**POGZ, Uncharacterized protein in Gallus gallus [A0A1D5PEI8]**

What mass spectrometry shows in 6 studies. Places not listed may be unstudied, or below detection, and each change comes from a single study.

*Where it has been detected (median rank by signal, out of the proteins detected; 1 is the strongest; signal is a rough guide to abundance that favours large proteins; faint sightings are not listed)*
* bursa of Fabricius (Gallus gallus with Reticuloendotheliosis virus) | #2100 of 5600 (1 study)
* chondrogenic micromass culture | #2200 of 5900 (1 study)
* midbrain | #2200 of 5800 (1 study)
* brain | #3400 of 6300 (1 study)

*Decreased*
* chondrogenic micromass cultures from chicken embryonic limb bud chondroprogenitor cells; day 15 vs day 1 of chondrogenic culture: 2.8x (n=3)
* chondrogenic micromass cultures from chicken embryonic limb bud chondroprogenitor cells; day 6 vs day 1 of chondrogenic culture: 1.9x (n=3)

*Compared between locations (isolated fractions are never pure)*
* Gallus gallus embryo cells; migrasomes (collagen) vs cell body: 1.6x lower (n=3)
* Gallus gallus embryo cells; migrasomes (trypsin) vs cell body: 1.7x lower (n=2)

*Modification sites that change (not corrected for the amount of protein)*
* S367 phosphorylation (A0A1D5PEI8): chicken embryos (blastoderm); 4 h incubation at 37.8 °C vs diapause: 1.5x higher (n=3)